## Plasmodium falciparum PF3D7_1369500, Uncharacterized protein

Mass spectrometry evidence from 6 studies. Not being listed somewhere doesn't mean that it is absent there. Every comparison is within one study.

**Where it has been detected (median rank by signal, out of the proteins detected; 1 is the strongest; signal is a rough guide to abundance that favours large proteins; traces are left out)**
* asexual blood stage (Plasmodium falciparum with Homo sapiens) | #750 of 5900 (1 study)
* cultured cells | #830 of 3800 (2 studies, 700 to 960)
* gametocytes | #1100 of 3300 (2 studies, 920 to 1300)
* cultured cells (Plasmodium falciparum with Homo sapiens) | #1500 of 2500 (1 study)

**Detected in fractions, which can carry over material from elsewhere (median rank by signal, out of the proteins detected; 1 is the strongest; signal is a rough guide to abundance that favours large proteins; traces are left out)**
* gametocytes, 45-60% sucrose fraction | #300 of 1700 (1 study)